MORN2, MORN repeat-containing protein 2, Homo sapiens

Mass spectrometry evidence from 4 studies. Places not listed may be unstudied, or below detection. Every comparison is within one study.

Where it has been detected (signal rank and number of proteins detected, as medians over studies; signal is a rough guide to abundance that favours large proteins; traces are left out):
* sperm	rank 3200 of 6800 (2 studies, 2100 to 4200)

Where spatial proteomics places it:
* cytosol	HEK293 cells

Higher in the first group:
* human HEK293T cells; MG132 vs DMSO in complete medium: 2x (n=4)
* human HEK293T cells; MG132 vs DMSO in cysteine-free medium: 2.1x (n=4)